**Staphylococcus aureus ftsK, DNA translocase FtsK**

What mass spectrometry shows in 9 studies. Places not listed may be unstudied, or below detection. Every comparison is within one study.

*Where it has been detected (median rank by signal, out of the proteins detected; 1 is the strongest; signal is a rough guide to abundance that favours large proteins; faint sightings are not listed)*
cultured cells; rank 670 of 1400 (8 studies, middle half 590 to 770)

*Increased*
growth on bovine serum vs growth on BHI — Staphylococcus aureus JE2 (MRSA) cultures grown on agar — 3.4x (n=5)

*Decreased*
16 h vs 3 h of growth — cells of Staphylococcus aureus USA300 LAC grown in TSB — 1.5x (n=4)
growth in milk vs growth on bovine serum — Staphylococcus aureus JE2 (MRSA) cultures grown on agar — 2.8x (n=5)